# Aedes aegypti 5573392, Hydroxymethylglutaryl-CoA lyase

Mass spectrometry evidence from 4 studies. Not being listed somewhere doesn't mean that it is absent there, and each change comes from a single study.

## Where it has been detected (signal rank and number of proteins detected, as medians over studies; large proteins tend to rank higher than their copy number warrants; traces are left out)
- larva: no. 310 of 860 (1 study)
- Aag-2 cells (Aedes aegypti with Chikungunya virus): no. 600 of 1300 (1 study)
- Aag-2 cells: no. 740 of 1400 (1 study)
- midgut: no. 1300 of 2900 (1 study)
- testis (Aedes aegypti with Wolbachia pipientis): no. 1300 of 2400 (1 study)

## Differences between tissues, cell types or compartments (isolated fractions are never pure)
- early embryo vs testis, in Aedes aegypti: quantified only in testis (n=3)